LOC100501088 – Lipase-like, Zea mays [C0PBS1]

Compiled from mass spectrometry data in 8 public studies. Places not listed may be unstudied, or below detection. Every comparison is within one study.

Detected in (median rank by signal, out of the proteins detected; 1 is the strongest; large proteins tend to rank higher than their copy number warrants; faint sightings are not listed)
- root (Zea mays with Herbaspirillum seropedicae) [#280 of 1000 (1 study)]
- root [#450 of 2200 (3 studies, 250 to 3600)]
- leaf [#570 of 1500 (3 studies, 440 to 690)]

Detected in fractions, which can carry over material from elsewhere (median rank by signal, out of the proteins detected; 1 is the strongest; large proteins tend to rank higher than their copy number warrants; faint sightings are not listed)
- root apoplast, apoplastic fluid [#310 of 1200 (1 study)]
- leaf, depleted of abundant proteins [#620 of 2100 (1 study)]

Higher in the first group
- roots of greenhouse-grown maize plants inoculated with Andropogon virginicus soil rhizobiota; drought (40% field capacity) vs ambient moisture (80% field capacity), both with autoclaved inoculum: 1.8-fold (n=3)
- roots of maize seedlings (var. Dekalb 7815) grown in CaCl2 solution; Herbaspirillum seropedicae HRC54 inoculation vs uninoculated: 1.7-fold (n=3)

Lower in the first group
- leaves of popcorn maize seedlings of the osmotic-tolerant inbred line 1824-2; PEG osmotic stress vs control in tolerant line: 14-fold (n=3)
- leaves of popcorn maize seedlings of the osmotic-sensitive inbred line 1877-3; PEG osmotic stress vs control in sensitive line: 17-fold (n=3)